**Dmel\CG17855, IP09645p, Drosophila melanogaster [Q9VLB2]**

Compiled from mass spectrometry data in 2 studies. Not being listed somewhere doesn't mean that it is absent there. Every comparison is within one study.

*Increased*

whole third instar Drosophila melanogaster larvae; heterozygous atg2 mutation vs mtDNA mutator alone: 2.1x (n=4)
whole third instar Drosophila melanogaster larvae; heterozygous dilp1 mutation vs mtDNA mutator alone: 2.4x (n=4)

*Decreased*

dissected guts of adult male Drosophila melanogaster; P. entomophila infection (6 h) vs uninfected: 1.5x (n=5)
dissected guts of adult male Drosophila melanogaster; P. entomophila infection (16 h) vs uninfected: 1.6x (n=5)
whole third instar Drosophila melanogaster larvae; POLγ exonuclease-deficient mtDNA mutator vs tamas wild-type control: 1.7x (n=4)